== Klebsiella pneumoniae UDP-4-amino-4-deoxy-L-arabinose--oxoglutarate aminotransferase (arnB) [A6TFA0] ==

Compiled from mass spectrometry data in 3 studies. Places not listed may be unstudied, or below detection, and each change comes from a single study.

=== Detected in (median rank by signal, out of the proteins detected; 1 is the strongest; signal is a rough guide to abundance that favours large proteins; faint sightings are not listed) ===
* cultured cells	#760 of 1700 (3 studies, 150 to 1100)

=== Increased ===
* PaDBS1R1-sensitive Klebsiella pneumoniae grown in LB medium | PaDBS1R1 (5.8 µmol/L) vs untreated, in sensitive strain | 2.4× (n=3)
* PaDBS1R1-resistant Klebsiella pneumoniae grown in LB medium vs PaDBS1R1-sensitive Klebsiella pneumoniae grown in LB medium | resistant vs sensitive strain, both grown with 5.8 µmol/L PaDBS1R1 | 2.7× (n=3)